Title: LOC100799721 Epimerase domain-containing protein, Glycine max [I1NBQ5]

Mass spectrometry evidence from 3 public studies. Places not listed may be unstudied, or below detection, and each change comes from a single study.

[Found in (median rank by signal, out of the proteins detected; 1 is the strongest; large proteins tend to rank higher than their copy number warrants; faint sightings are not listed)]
- leaf — #310 of 1900 (3 studies, 250 to 390)
- leaf (Glycine max with Tetranychus urticae) — #280 of 840 (1 study)

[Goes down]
- leaves of soybean plants (Glycine max); Tetranychus urticae infestation (21 days) vs not infested: 2.6-fold (n=3)